Western diet versus normal diet in LDL receptor knockout mouse peritoneal macrophages: lipidome

LDL receptor knockout male mice cannot clear LDL efficiently, and on a Western diet high in fat and cholesterol they develop severe hypercholesterolemia. Here knockout mice fed that diet or a normal diet for twelve weeks supplied thioglycollate-elicited peritoneal macrophages, which were analysed straight after harvest. Under these conditions the macrophages become cholesterol-loaded foam cells. Desmosterol, the last intermediate of the Bloch branch of cholesterol synthesis, is an activator of the LXR nuclear receptors.

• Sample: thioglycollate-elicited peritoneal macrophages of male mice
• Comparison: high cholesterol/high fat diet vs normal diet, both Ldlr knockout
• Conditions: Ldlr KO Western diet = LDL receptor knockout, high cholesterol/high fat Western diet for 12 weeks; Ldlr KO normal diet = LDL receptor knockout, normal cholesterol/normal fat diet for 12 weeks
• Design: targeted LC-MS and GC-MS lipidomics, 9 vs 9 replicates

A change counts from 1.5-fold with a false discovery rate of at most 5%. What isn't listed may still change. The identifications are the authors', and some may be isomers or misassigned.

Of 261 compounds compared, 75 were higher and 25 lower in “Ldlr KO Western diet” than in “Ldlr KO normal diet”.

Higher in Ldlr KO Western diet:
CE 14:0: 25x; CE 16:2: 13x; FA 17:1: 12x; EPA: 9.4x; 24S-Hydroxycholesterol: 8.8x; Zymosterol: 8.8x; CE 16:1: 7.7x; PG 36:1: 6.5x; PG 34:2: 6.1x; Lauric acid: 5.8x.
Pentadecanoic acid: 5.3x; Desmosterol: 4.7x; CE 16:0: 4.1x; Palmitoleic acid: 4.1x; Stearidonic acid: 3.9x; CE 22:6: 3.8x; PG 40:7: 3.7x; PG 38:2: 3.6x; CE 18:1: 3.5x; CE 22:1: 3.5x.
CE 20:1: 3.5x; Myristic acid: 3.4x; PE 32:1: 3.3x; GlcCer 18:0;O2/24:0: 3.2x; CE 18:0: 3.1x; Lanosterol: 2.9x; CL 70:5: 2.9x; PG 38:3: 2.8x; PA 32:1: 2.7x; PG 38:4: 2.7x.
FA 22:5: 2.7x; Cer 18:0;O2/26:0: 2.6x; CE 20:2: 2.5x; PC 32:2: 2.4x; Cholesterol: 2.3x; PE 32:2: 2.3x; Margaric acid: 2.3x; 25-Hydroxycholesterol: 2.3x; Tricosanoic acid: 2.2x; CE 20:0: 2.1x.
CE 18:2: 2.1x; PI 36:5: 2.1x; PE 38:5: 2x; 7alpha-Hydroxycholesterol: 2x; PC 32:1: 2x; PS 32:1: 2x; PI 38:2: 2x; PC P-38:5 or PC O-38:6: 2x; Sphinganine: 1.9x; PE O-36:1: 1.9x.
Cer 18:0;O2/24:1: 1.9x; 27-Hydroxycholesterol: 1.9x; DHA: 1.9x; gamma-Linolenic acid: 1.9x; PE O-32:0: 1.9x; PC P-36:0 or PC O-36:1: 1.9x; Cer 18:0;O2/16:0: 1.8x; CL 70:6: 1.8x; Palmitic acid: 1.8x; PG 40:8: 1.8x.
Dihomo-gamma-linolenic acid: 1.7x; PE O-38:2: 1.7x; Cer 18:0;O2/22:0: 1.7x; PG 38:5: 1.7x; PE 38:6: 1.7x; PI 38:6: 1.7x; Cer 18:0;O2/24:0: 1.6x; PI 38:5: 1.6x; PS 40:7: 1.6x; PC P-36:1 or PC O-36:2: 1.6x.
PI 38:3: 1.6x; PS 38:5: 1.6x; PE P-36:1 or PE O-36:2: 1.6x; PC 40:6: 1.6x; Cer 18:1;O2/24:0: 1.5x.

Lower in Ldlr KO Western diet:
PGE2: 8.3x; 15(S)-HETE: 6x; PS 40:4: 5.3x; PGD2: 4.8x; FA 22:2: 3.4x; 12-HETE: 3.4x; PA 40:4: 3.3x; CL 74:7: 3x; CL 72:8: 3x; Adrenic acid: 2.9x; FA 20:2: 2.8x; Coenzyme Q9: 2.7x; PI 40:4: 2.5x; PS 40:3: 2.5x; TXB2: 2.3x.
PC 36:2: 2.2x; PC 40:4: 1.8x; PS 32:0: 1.8x; PS 34:0: 1.7x; 5-HETE: 1.7x; PS 38:4: 1.7x; CL 74:9: 1.7x; PA 40:3: 1.6x; CL 72:5: 1.6x; CL 72:7: 1.6x.

Sterol intermediates rise together with cholesteryl esters: zymosterol, desmosterol and lanosterol, along with the oxysterols 24S- and 25-hydroxycholesterol. Several eicosanoids fall, including PGE2, PGD2, 15(S)-HETE, 12-HETE and TXB2, which fits the suppressed inflammatory state described for these foam cells. Several phosphatidylglycerol species, among them PG 36:1 and PG 34:2, also increase.